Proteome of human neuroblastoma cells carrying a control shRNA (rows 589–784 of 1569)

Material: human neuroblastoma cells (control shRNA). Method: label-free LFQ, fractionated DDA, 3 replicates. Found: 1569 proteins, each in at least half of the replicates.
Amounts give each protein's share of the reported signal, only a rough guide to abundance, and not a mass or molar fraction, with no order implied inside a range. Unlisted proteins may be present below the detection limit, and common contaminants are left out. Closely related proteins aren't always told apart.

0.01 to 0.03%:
AARS2
AATF
ABCF1
ACADM
ACIN1
ACTN1
ACTN4
ADNP
AIMP1
AP1M1
ARL6IP4
ATP6V1A
ATXN10
BCLAF1
CALD1
CAPZA2
CASZ1
CDC5L
CEP170
CHERP
CISD2
CKAP4
CKAP5
CLNS1A
CLPP
CNN3
COPZ1
CRIP2
CSDE1
CSTF2
CTTN
DDB1
DDX19A/DDX19B
DDX39A
DDX3X
DDX6
DECR1
DFFA
DKC1
DLAT
DNAJA1
DNAJB1
DNAJC9
DNM1L
DNM2
DOCK7
DPF2
DPY30
DPYSL5
DYNLRB1/DYNLRB2
EBNA1BP2
EFS
EIF3A
EIF3C/EIF3CL
EIF3D
EIF3E
EIF3H
EIF3I
EIF3J
EIF4B
EIF4E
EIF4G2
FARSA
FKBP10
FLNC
FTSJ3
G3BP2
GAR1
GATAD2B
GCN1
GET3
GMPS
GNB1
HCFC1
HDGFL2
HNRNPA0
HSD17B4
IARS1
IMPDH2
IQGAP1
KIF5B
KIFBP
LAP3
LARP1
LETM1
LGALS1
LIMA1
LUC7L2
MAD2L1
MAPK1
MCM4
MCM5
MDC1
MSH6
MTA2
MTDH
MYBBP1A
MYH9
NAP1L4
NCBP1
NDUFS8
NGDN
NIPSNAP1
NOC2L
NOP58
NPEPPS
NSA2
NSFL1C
NSUN2
NUP133
PAK2
PAPSS1
PDAP1
PDCD6IP
PDIA2
PFDN2
PFDN6
PITPNB
PKIB
PLIN3
POGZ
POLDIP3
POLR2B
POP1
PPAT
PPP1CB
PPP1R14B
PPP2CA/PPP2CB
PPP4R2
PRKRA
PRPF40A
PSMA3
PSMB2
PSMB7
PSMC5
PSMD12
PSMD3
PSMD6
PSME1
PSPC1
PYCR1
RAB1B
RARS1
RAVER1
RBM14
RBM28
RBM39
RNF214
RPA1
RPL35
RPN2
RPS27/RPS27L
RTRAF
SARNP
SCAMP1
SCP2
SEPHS1
SMARCA4
SMC3
SMS
SNRPA
SNRPB2
SNX5
SORD
SRPRB
SRRM1
SRRT
SRSF10/SRSF12
STRAP
STRN3
SUPT5H
TAGLN3
TARDBP
TBCB
TBCC
TBL3
TCERG1
TCOF1
TIMM50
TOP2A
TOP2B
TOR1AIP1
TP53BP1
TPD52
TXLNG
U2AF2
UBFD1
UBQLN4
UGDH
UPF1
VBP1
VCL
VPS35
WDR43
YIF1A
ZNF207